== Small molecules identified in intertidal stromatolites from Schoenmakerskop, South Africa ==

Living stromatolites are layered, mineral-trapping mats built by microbial communities dominated by cyanobacteria, with diatoms and other microbes. Here, stromatolite material was collected from several spots in an intertidal pool at Schoenmakerskop on the South African coast, then extracted, with one bulk extract also split into reversed-phase fractions. Compounds were named by matching their fragmentation spectra against reference libraries.

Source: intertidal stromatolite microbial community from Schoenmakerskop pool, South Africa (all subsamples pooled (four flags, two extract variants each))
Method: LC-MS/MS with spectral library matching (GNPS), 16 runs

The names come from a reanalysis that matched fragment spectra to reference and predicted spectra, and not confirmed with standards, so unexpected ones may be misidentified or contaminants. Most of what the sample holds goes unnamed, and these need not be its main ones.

Loliolide: found in 16 of 16 runs; Fucoxanthin: found in 15 of 16 runs; Canthaxanthin: found in 11 of 16 runs; Dihydroactinidiolide: found in 11 of 16 runs; Ergothioneine: found in 7 of 16 runs; 5'-Deoxy-5'-(methylsulfinyl)adenosine: found in 6 of 16 runs.

Most of the named compounds are pigments or their breakdown products. Fucoxanthin is the main light-harvesting carotenoid of diatoms, canthaxanthin is a ketocarotenoid made by many cyanobacteria, and loliolide and dihydroactinidiolide arise from carotenoid degradation. Ergothioneine, a sulfur-containing antioxidant, is synthesized by cyanobacteria among other microbes. The run counts come from only four stromatolite subsamples, each extracted in two ways, so they are repeat measurements rather than independent samples.